## RRM domain-containing protein (hrpl-1), Caenorhabditis elegans

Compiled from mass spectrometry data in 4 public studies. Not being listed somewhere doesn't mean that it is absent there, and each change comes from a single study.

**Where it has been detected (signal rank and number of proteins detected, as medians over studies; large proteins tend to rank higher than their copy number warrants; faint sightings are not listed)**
• whole organism	rank 2500 of 5200 (2 studies, 1700 to 3400)
• young adult	rank 3000 of 4900 (1 study)

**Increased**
• day 6 vs day 0, wild type — insoluble protein aggregates from Caenorhabditis elegans — 1.8× (n=3)

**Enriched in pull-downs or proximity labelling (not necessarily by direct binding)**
• UV-crosslinked vs non-crosslinked oligo(dT) capture, wild type — oligo(dT) pull-downs from young adult wild-type Caenorhabditis elegans worms — 12× (n=2)
• UV-crosslinked vs non-crosslinked oligo(dT) capture, vhl-1(ok161) mutant — oligo(dT) pull-downs from young adult vhl-1(ok161) mutant Caenorhabditis elegans worms — 13× (n=2)